**Saccharomyces cerevisiae Transcriptional activator protein UGA3 (UGA3)**

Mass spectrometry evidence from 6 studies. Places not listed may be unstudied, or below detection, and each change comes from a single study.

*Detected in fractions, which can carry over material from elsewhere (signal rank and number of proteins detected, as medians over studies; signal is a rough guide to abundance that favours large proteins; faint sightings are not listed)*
* cultured cells, chromatin [rank 520 of 4600 (1 study)]

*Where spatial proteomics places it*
* nucleus [yeast cells]

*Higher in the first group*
* 2 h recovery vs YPE growth, wild type — Saccharomyces cerevisiae cells — 2.1-fold (n=3)

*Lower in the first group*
* Zeocin vs untreated, in wild-type cells — chromatin fraction of alpha-factor G1-arrested Saccharomyces cerevisiae cells — 1.5-fold (n=3)
* atg13 deletion vs wild type, both under nitrogen starvation — Saccharomyces cerevisiae W303-derived yeast cells — 1.6-fold (n=3)
* atg13 pho81 double deletion vs wild type, both under nitrogen starvation — Saccharomyces cerevisiae W303-derived yeast cells — 1.5-fold (n=3)
* desiccated and rehydrated soluble fraction vs total lysate — clarified lysate of Saccharomyces cerevisiae BY4742 cells from log-phase culture — 2.5-fold (n=3)